== Alpha-endosulfine (Ensa), Mus musculus ==

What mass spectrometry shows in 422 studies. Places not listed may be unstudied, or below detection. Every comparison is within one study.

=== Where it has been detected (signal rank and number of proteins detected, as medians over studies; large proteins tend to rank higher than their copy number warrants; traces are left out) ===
  cortex — #510 of 4200 (3 studies, 500 to 1000)
  muscle-tendon junction — #700 of 3400 (1 study)
  frontal cortex — #790 of 4200 (3 studies, 110 to 2900)
  tibialis anterior muscle — #640 of 2400 (2 studies, 480 to 800)
  pluripotent stem cells — #1100 of 7000 (1 study)
  E0771 cells — #1000 of 6000 (1 study)
  striatum — #970 of 5200 (8 studies, middle half 840 to 1000)
  pancreatic cancer cells — #1100 of 7100 (1 study)
  cultured hippocampal neurons — #930 of 4400 (1 study)
  motor cortex — #650 of 2100 (1 study)
  cerebral cortex — #1000 of 5000 (13 studies, middle half 780 to 1200)
  gastrocnemius muscle — #980 of 4700 (2 studies, 950 to 1000)
  olfactory bulb — #870 of 3600 (3 studies, 600 to 1800)
  ventral tegmental area — #880 of 3200 (1 study)
  skin fibroblasts — #1200 of 5400 (1 study)
  large intestine — #1400 of 7300 (1 study)
  hypothalamus — #990 of 3900 (7 studies, 730 to 1700)
  nucleus accumbens — #660 of 1700 (2 studies, 580 to 730)
  prefrontal cortex — #1200 of 5600 (4 studies, 980 to 2400)
  corpus callosum — #1200 of 5100 (2 studies, 400 to 1900)
  hippocampus — #1100 of 4100 (40 studies, middle half 780 to 1400)
  brain — #1200 of 5200 (40 studies, middle half 930 to 1600)
  thalamus — #1200 of 5200 (2 studies, 870 to 1600)
  lens — #980 of 3100 (2 studies, 920 to 1000)
  muscle — #1100 of 3500 (2 studies)
  round spermatids — #1500 of 6100 (2 studies, 920 to 2000)
  skeletal muscle — #1100 of 3700 (11 studies, middle half 980 to 1400)
  caudate putamen — #720 of 1500 (1 study)
  retina — #1300 of 4400 (11 studies, middle half 1100 to 1400)
  gonadal adipose tissue — #1500 of 6400 (1 study)
  brainstem — #1400 of 5000 (2 studies, 1000 to 1700)
  quadriceps muscle — #1100 of 3100 (3 studies, 980 to 1200)
  marginal zone B cells — #1400 of 4900 (1 study)
  splenic marginal zone B cells — #1400 of 4900 (1 study)
  small cell lung cancer cells — #1500 of 5700 (1 study)
  spermatogonia — #1600 of 5900 (2 studies, 1000 to 2100)
  RIL-175 cells — #890 of 1900 (1 study)
  Hoxb8-derived macrophages — #1500 of 5100 (2 studies, 760 to 2200)
  aorta — #1300 of 4200 (2 studies, 1100 to 1600)
  mast cells — #1700 of 6600 (1 study)
  spinal cord — #1200 of 3400 (4 studies, 280 to 1700)
  neural retina — #1700 of 6200 (2 studies, 1400 to 2000)
  spleen — #1900 of 7500 (9 studies, middle half 1800 to 3300)
  small intestine — #1600 of 5200 (1 study)
  lung fibroblasts — #1900 of 7100 (1 study)
  cerebellum — #1300 of 3500 (12 studies, middle half 1100 to 1400)
  BV-2 cells — #1800 of 6100 (4 studies, 1300 to 3000)
  lung adenocarcinoma cells — #1700 of 5500 (1 study)
  cortico-hippocampal neurons — #1400 of 3800 (1 study)
  spinal cord stem cell cultures — #2000 of 7700 (1 study)
  Hepa 1-6 cells — #1800 of 6100 (2 studies, 1200 to 2400)
  RAW264.7 cells — #1700 of 5300 (3 studies, 1500 to 2400)
  spermatocytes — #2000 of 7000 (1 study)
  heart left ventricle — #1600 of 4200 (1 study)
  intestine — #2200 of 7800 (2 studies, 2100 to 2200)
  immortalized bone marrow-derived macrophages — #1800 of 5100 (3 studies, 1600 to 2900)
  medial forebrain bundle — #950 of 1500 (1 study)
  Pfa1 cells — #1600 of 4100 (1 study)
  heart — #1700 of 4700 (16 studies, middle half 1200 to 2500)
  somites — #2200 of 7500 (1 study)
  cerebrospinal fluid — #1300 of 2500 (2 studies, 1100 to 1400)
  posterior presomitic mesoderm — #2200 of 7400 (1 study)
  extensor digitorum longus muscle — #1500 of 3400 (2 studies, 1100 to 1900)
  cultured microglia — #2200 of 7000 (1 study)
  renal proximal tubule cells — #1200 of 2000 (1 study)
  dentate gyrus granule cell layer — #1600 of 3700 (1 study)
  diaphragm — #2000 of 6100 (1 study)
  mIMCD3 cells — #1900 of 5400 (1 study)
  circle of Willis — #1700 of 4000 (1 study)
  left ventricle — #1900 of 4900 (3 studies, 1300 to 3400)
  ovary — #2400 of 7900 (1 study)
  neural stem cells — #2100 of 6200 (2 studies)
  hippocampal CA pyramidal cell layer — #1700 of 3800 (1 study)
  forebrain — #1900 of 4700 (2 studies, 770 to 3000)
  anterior presomitic mesoderm — #2400 of 7500 (1 study)
  synovial fluid cells — #1500 of 3100 (1 study)
  stomach — #2400 of 7700 (2 studies, 2200 to 2600)
  testis — #2400 of 7200 (5 studies, 1800 to 2800)
  bone marrow — #2400 of 7600 (2 studies, 1700 to 3200)
  cortical GFP-negative cells — #1800 of 3900 (2 studies, 1200 to 2300)
  embryonic cerebral cortex — #2200 of 6200 (2 studies, 1700 to 2700)
  lens fiber cells — #1400 of 2400 (1 study)
  MEF cells — #2000 of 5100 (1 study)
  C2C12 myoblasts — #1200 of 1700 (1 study)
  spleen B cells — #2200 of 5900 (2 studies, 2000 to 2400)
  right ventricle — #1700 of 3600 (2 studies, 1300 to 2100)
  activated T cells — #1400 of 2300 (1 study)
  flexor digitorum brevis muscle — #1200 of 1700 (1 study)
  cortical neurons — #2000 of 5100 (6 studies, 1500 to 3100)
  lung — #2300 of 6300 (13 studies, middle half 1600 to 3000)
  oocytes and preimplantation embryos — #1500 of 2600 (1 study)
  microglia — #2300 of 6300 (7 studies, 1900 to 4100)
  soleus muscle — #2000 of 4900 (4 studies, 310 to 2300)
  inhibitory forebrain neurons — #1800 of 3800 (1 study)
  embryo head — #2600 of 7400 (1 study)
  glomeruli — #3000 of 9700 (1 study)
  embryonic fibroblasts — #2400 of 6500 (13 studies, middle half 2200 to 2700)
  bone marrow pro/pre-B cells — #2000 of 4200 (1 study)
  rectus femoris muscle — #1600 of 2700 (1 study)
  epididymal white adipose tissue — #2400 of 6200 (3 studies, 2100 to 2800)
  tendon — #1800 of 3600 (1 study)
  bone marrow-derived dendritic cells — #1700 of 3200 (1 study)
  muscle stem cells — #2400 of 5900 (2 studies, 2300 to 2400)
  astrocytes — #2600 of 6800 (2 studies, 2000 to 3200)
  C2C12 myotubes — #2000 of 3800 (3 studies, 1200 to 4700)
  BMA3.1A7 cells — #2400 of 5500 (1 study)
  cytotoxic T cells — #2600 of 6600 (5 studies, 1400 to 3800)
  Ba/F3 cells — #2500 of 5700 (1 study)
  forebrain excitatory neurons — #2300 of 4700 (1 study)
  macrophages — #2500 of 5500 (2 studies, 1800 to 3100)
  visceral adipose tissue — #2700 of 6300 (2 studies, 2200 to 3100)
  podocytes — #2900 of 7400 (1 study)
  Th2 cells — #2800 of 7200 (2 studies, 2100 to 3600)
  neocortex — #2400 of 5100 (1 study)
  J774A.1 cells — #2700 of 5900 (1 study)
  glomerulus — #2800 of 6300 (1 study)
  preCFU-E bone marrow progenitors — #2300 of 4400 (1 study)
  AML cells — #2600 of 5600 (1 study)
  right atrium — #2600 of 5500 (2 studies, 2400 to 2800)
  B16-F10 cells — #3000 of 7400 (1 study)
  neuroblastoma tumor — #3300 of 8200 (2 studies, 2500 to 4000)
  CD8+ T cells — #3000 of 6900 (8 studies, middle half 1900 to 4300)
  lymph node T cells — #3000 of 7000 (1 study)
  mixed forebrain culture — #2100 of 3300 (1 study)
  subcutaneous adipose tissue — #3400 of 8700 (1 study)
  spinal cord macrophages — #3400 of 8400 (1 study)
  hippocampal neurons — #3400 of 8000 (1 study)
  gonadal white adipocytes — #3300 of 7600 (1 study)
  Neuro-2a cells — #3200 of 7200 (2 studies, 2600 to 3800)
  liver — #2900 of 6000 (29 studies, middle half 2400 to 3700)
  kidney — #3100 of 6800 (7 studies, 200 to 4000)
  preMegE bone marrow progenitors — #2500 of 4200 (1 study)
  CD4+ T cells — #3200 of 7100 (5 studies, 1500 to 4300)
  blood myeloid cells — #3000 of 6000 (1 study)
  kidney glomerulus — #3600 of 8800 (1 study)
  NIH-3T3 cells — #2900 of 5700 (5 studies, 2100 to 4300)
  morula — #2200 of 3300 (1 study)
  sciatic nerve — #3000 of 5800 (2 studies, 1200 to 4800)
  B cells — #3300 of 6800 (2 studies, 2600 to 3900)
  brain endothelial cells — #2800 of 4900 (2 studies, 1900 to 3600)
  activated B cells — #3500 of 7800 (2 studies, 2300 to 4700)
  liver sinusoidal endothelial cells — #3200 of 6500 (1 study)
  embryonic stem cells — #3000 of 5600 (14 studies, middle half 2300 to 3300)
  bEnd.3 cells — #3000 of 5300 (2 studies, 2500 to 3400)
  left atrium — #3000 of 5300 (2 studies, 2400 to 3600)
  blood progenitor cells — #3800 of 8300 (1 study)
  bone marrow-derived macrophages — #3300 of 6300 (6 studies, 1500 to 4400)
  subcutaneous white adipose tissue — #3300 of 6100 (3 studies, 2000 to 3700)
  colon — #3800 of 8200 (4 studies, 1700 to 4200)
  cecum — #2800 of 4200 (1 study)
  MIN6 cells — #3900 of 8300 (1 study)
  femur — #3400 of 6200 (1 study)
  hepatoma cells — #4000 of 8600 (1 study)
  pancreas — #3800 of 7400 (2 studies, 3400 to 4100)
  Th17 cells — #3500 of 6000 (1 study)
  intestinal epithelial cells — #3900 of 7300 (1 study)
  forearm bone — #3700 of 6400 (1 study)
  pelvis — #3600 of 6100 (1 study)
  kidney tubules — #3700 of 6100 (2 studies, 2900 to 4500)
  brown adipose tissue — #3700 of 6100 (3 studies, 2500 to 4000)
  LLC cells — #3500 of 5500 (1 study)
  gastruloids — #3600 of 5500 (1 study)
  MutuDC cells — #3900 of 6400 (1 study)
  hippocampal graft (Homo sapiens with Mus musculus) — #4200 of 7600 (1 study)
  MII oocytes — #3500 of 5200 (2 studies, 3400 to 3600)
  fibroblasts — #3900 of 6400 (2 studies, 3300 to 4500)
  T cells — #4000 of 6800 (2 studies, 4000 to 4100)
  IMG microglial cells — #4200 of 7300 (1 study)
  B16 cells — #3700 of 5600 (1 study)
  cardiac outflow tract — #3900 of 6200 (1 study)
  primary myoblasts — #3900 of 6000 (1 study)
  head — #3900 of 5800 (1 study)
  thoracic aorta — #4600 of 7900 (1 study)
  hematopoietic progenitor cells — #4200 of 6600 (1 study)
  ML-1 cells — #4400 of 7000 (1 study)
  bone marrow inflammatory monocytes — #4300 of 6700 (1 study)
  dorsal root ganglion — #4800 of 7900 (3 studies, 3700 to 5300)
  colon epithelial cells — #4700 of 6800 (1 study)

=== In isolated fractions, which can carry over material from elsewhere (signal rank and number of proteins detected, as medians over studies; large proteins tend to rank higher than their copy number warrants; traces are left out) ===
  MC38 cells, culture medium — #140 of 1800 (1 study)
  cortical neuron neurites, neurites — #730 of 4500 (1 study)
  iKras PDAC cells, OOPS organic phase — #580 of 2600 (1 study)
  brain, synaptoneurosomes — #800 of 4300 (1 study)
  cortical neuron soma, soma — #1100 of 5800 (1 study)
  cerebral cortex, synaptoneurosomes — #1700 of 8600 (1 study)
  embryonic stem cells, chromatin — #2200 of 7900 (1 study)

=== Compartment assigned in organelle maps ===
  actin-binding proteins — cortical neurons

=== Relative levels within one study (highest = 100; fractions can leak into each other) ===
  skeletal muscle 100, muscle-tendon junction 71, tendon 16
  cerebral cortex 100, hippocampus 86, cerebellum 35
  brain 100, liver 24, kidney 22
  brain 100, skeletal muscle 80, heart 48, large intestine 27, down to spleen 7
  fractions of neural stem cells: cytosol 100, whole 38, nucleus 5
  hippocampus 100, frontal cortex 93, septum 91, olfactory bulb 78, down to cerebellum 44

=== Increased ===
  primary B cells from mouse lymph nodes, activated in culture; rapamycin vs no rapamycin, both with anti-IgM + anti-CD40 + IL-4: 1.7× (n=3)
  brain of C57BL/6J mice; 4 weeks vs 1 week of age: 1.7× (n=9)
  anti-CD3-activated CD8 T cells from spleens of OT-I/Cas9 mice, expanded in culture; Tmed10 knockout vs non-targeting control sgRNA: 1.6× (n=6)
  immortalized mouse embryonic fibroblasts; Clpp knockout vs control, both with non-targeting siRNA: quantified only in CLPP KO (n=3)
  medium conditioned for 24 h by gonadal white adipose tissue adipocytes from high-fat-diet-fed mice; medium from Atg7 knockout adipocytes vs medium from wild type adipocytes, both on high-fat diet: 1.8× (n=4)
  livers of adult female mice after 24 h fasting; hepatocyte Tsc1 knockout with RagA GTP vs wild type: 1.3× (n=4)
  mouse NIH-3T3 fibroblasts; valinomycin vs vehicle: 4.3× (n=3)
  right ventricle of adult mice; chronic hypoxia vs standard chow diet (normoxia): 2.7× (n=4)

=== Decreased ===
  tibial bone marrow of adult male C57BL/6JCrl mice; adenine-induced chronic kidney disease vs control diet, both vehicle-treated: 1.6× (n=5)
  membrane fraction of bone marrow cells from INR leukemic mice cultured ex vivo; methyl beta-cyclodextrin (6 h) vs vehicle: 2.1× (n=3)
  primary CD4+ T cells from mice transduced with an empty vector; CD3/CD28 activation for 24 h vs non-stimulated, empty vector: 1.8× (n=4)
  primary CD4+ T cells from mice transduced with an empty vector; CD3/CD28 activation for 48 h vs non-stimulated, empty vector: 2.3× (n=4)
  cerebellum of adult mice; insulin glargine vs vehicle, in Atm knockout: 1.8× (n=3)
  immortalized mouse embryonic fibroblasts; Lonp1 siRNA knockdown vs non-targeting siRNA, both in Clpp knockout cells: quantified only in CLPP KO (n=3)
  46C mouse embryonic stem cells; 2i + LIF medium vs serum + LIF medium: 1.5× (n=2)
  mouse embryonic stem cell-derived gastruloids; 72 h vs 0 h: 2× (n=3)
  heart of young mice; cardiac-specific Cox10 knockout vs wild type: 1.3× (n=5)
  Lin-negative leukemia stem cells sorted from spleens of leukemic mice; Slc6a6 (TauT) knockout vs wild type: 2.4× (n=5)
  mouse embryonic fibroblast (MEF) cells; osmotic stress (sucrose 450 mosm/L, 24 h) vs control medium, both mock transfected: 2.5× (n=5)
  mouse embryonic fibroblast (MEF) cells; osmotic stress (sucrose 450 mosm/L, 24 h) vs control medium, both Bpgm knockdown: 2.7× (n=5)
  mouse NIH-3T3 fibroblasts; valinomycin with oleic acid vs valinomycin alone: 2.2× (n=3)
  primary hepatocytes isolated from liver of adult male C57BL/6NTac mice and 2D-cultured vs liver of adult male C57BL/6NTac mice; 24 h 2D culture of primary hepatocytes vs whole liver: 4.8× (n=8)
  striatum of mice; R6/2 vs non-carrier, both with astrocyte-targeted ZFP: 1.6× (n=3)

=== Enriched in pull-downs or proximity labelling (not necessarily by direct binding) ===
  streptavidin pull-downs from brainstem of adult mice; TH-Cre;Rosa26-TurboID biotinylated-protein pull-down vs wild-type without TurboID: quantified only in TurboID mice (n=3)
  streptavidin pull-downs of TurboID-biotinylated proteins from hippocampus-cortex of adult C57BL/6J mice expressing TurboID in neurons after 5 days of biotin in drinking water; BIN1 isoform 1-TurboID vs cytosolic TurboID proximity labeling: 2.3× (n=9)
  streptavidin pull-downs from medial forebrain bundle of adult mice with APEX2 expressed in dopaminergic neurons; APEX2 labeling vs APEX2-negative control: quantified only in MFB APEX2 (n=4)
  streptavidin pull-downs from striatum of adult mice with APEX2 expressed in dopaminergic neurons; APEX2 labeling vs APEX2-negative control: quantified only in Str APEX2 (n=4)
  streptavidin pull-downs from ventral midbrain of adult mice with APEX2 expressed in dopaminergic neurons; APEX2 labeling vs APEX2-negative control: quantified only in VM APEX2 (n=4)

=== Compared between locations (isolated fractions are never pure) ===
  Mus musculus; brain capillary fraction vs whole brain lysate: quantified only in whole brain (n=4)
  Mus musculus; isolated brain endothelial cells vs full brain tissue: 4.6× lower (n=4)
  Mus musculus; cerebellum vs frontal cortex: 2.1× lower (n=8)
  Mus musculus; GFP-positive interneurons vs GFP-negative cells, both from sham mice: 2.4× lower (n=6)
  Mus musculus; kidney vs brain: 4.6× lower (n=2)
  Mus musculus nuclear extract; kidney vs liver, ZT10: 2.3× lower (n=3)
  Mus musculus; Lgr5-high cells vs Lgr5-low cells: 2× higher (n=12)
  Mus musculus; liver vs brain: 4.2× lower (n=2)
  mouse neural stem cells; nucleus vs whole cell input: 7.7× lower (n=4)
  mouse neural stem cells; nucleus vs cytosol: 19× lower (n=4)
  soleus muscle of mice, dissected into parts; tendon vs central muscle: 5.1× lower (n=4)
  soleus muscle of mice, dissected into parts; tendon vs muscle-tendon junction: 4.7× lower (n=4)

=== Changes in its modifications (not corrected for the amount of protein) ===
  S108 phosphorylation (P60840): quiescent primary lung fibroblasts from mice, grown to confluence in culture; 450 mOsm/l medium vs 350 mOsm/l control, both at 37 °C: 2× higher (n=2)
  S109 phosphorylation (P60840): 3T3-L1 adipocytes differentiated in culture from fibroblasts; insulin stimulation vs no insulin, both untreated: 2.9× lower (n=4)
  S109 phosphorylation (P60840): mouse 3T3-L1 adipocytes differentiated in culture; insulin (100 nM, 10 min) vs no insulin, in control cells: 3.2× lower (n=6)
  S109 phosphorylation (P60840): mouse 3T3-L1 adipocytes differentiated in culture; insulin (100 nM, 10 min) vs no insulin, in dexamethasone-treated cells: 3.3× lower (n=4)
  S109 phosphorylation (P60840): mouse 3T3-L1 adipocytes differentiated in culture; insulin (100 nM, 10 min) vs no insulin, in TNF-treated cells: 3× lower (n=4)
  S109 phosphorylation (P60840): mouse 3T3-L1 adipocytes differentiated in culture; insulin (100 nM, 10 min) vs no insulin, in MPQ-treated cells: 3.2× lower (n=4); this study has 4 more such comparisons
  S109 phosphorylation (P60840): mouse embryonic stem cells (E14TG2a) differentiated towards epiblast-like cells; 1 h of epiblast-like cell induction vs untreated: 13× lower (n=4)
  S109 phosphorylation (P60840): mouse NMuMG mammary epithelial cells stably expressing the indicated construct; Fgfr2 lacking exon 18 fused to Bicc1 vs full-length Fgfr2 fused to Bicc1: 1.8× lower (n=3)
  S109 phosphorylation (P60840): isolated pancreatic islets of mice; norepinephrine (30 min) vs untreated: 1.5× lower (n=3)
  S2 phosphorylation (P60840): mouse 3T3-L1 adipocytes differentiated in culture; insulin (100 nM, 10 min) vs no insulin, in antimycin A-treated cells: 1.7× lower (n=4)
  S2 phosphorylation (P60840): mouse Ba/F3 pro-B cells expressing JAK2; ruxolitinib and EPO vs EPO alone, wild-type JAK2: 1.6× higher (n=4)
  S2 phosphorylation (P60840): mouse Ba/F3 pro-B cells expressing JAK2 V617F; Ybx1 shRNA knockdown vs non-targeting shRNA: quantified only in Ybx1 knockdown (n=4)
  S2 phosphorylation (P60840): mouse embryonic stem cells grown in SILAC medium; etoposide (0.5 µM, 4 h) vs untreated: 11× higher (n=2)
  S2 phosphorylation (O43768): Erk1-knockout, Erk2-null mouse embryonic stem cells expressing analogue-sensitive Erk2 Q103A and inducible cRAF-ErT2; 4OHT induction of cRAF-ErT2 (2 h) vs non-induced, both with DMSO: 1.4× lower (n=3)
  S2 phosphorylation (UID27492): mouse IB10 embryonic stem cells; 1 Gy X-rays vs unirradiated, 0.5 h after irradiation: 5.7× higher (n=6)
  S2 phosphorylation (UID27492): mouse IB10 embryonic stem cells; 1 Gy X-rays vs unirradiated, 4 h after irradiation: 2× higher (n=6)
  S2 phosphorylation (P60840): mouse mammary tumour cells with a conditional p38a (Mapk14) allele, SILAC-labelled cultures, phosphopeptide-enriched; p38a deletion (4-hydroxytamoxifen) vs ethanol vehicle: 1.8× higher (n=7)
  S67 phosphorylation (P60840): mouse Ba/F3 pro-B cells expressing JAK2; JAK2 V617F vs wild-type JAK2, both untreated: 2.4× lower (n=4)
  S67 phosphorylation (P60840): embryonic hearts of E13.5 mice; Dp1Tyb (three Dyrk1a copies) vs Dp1Tyb with Dyrk1a reduced to two copies: 1.6× lower (n=5)
  S67 phosphorylation (P60840): mouse NIH3T3 cell clones stably expressing human Erk1; day 3 vs day 1 after plating, Erk1 R84S: 2.1× higher (n=3)
  Y41 phosphotyrosine (P60840): mouse NMuMG mammary epithelial cells stably expressing the indicated construct; Fgfr2 lacking exon 18 vs full-length Fgfr2: 1.6× lower (n=3)
  Y70 phosphorylation (P60840): embryonic hearts of E13.5 mice; Dp1Tyb (three Dyrk1a copies) vs Dp1Tyb with Dyrk1a reduced to two copies: 1.6× lower (n=5)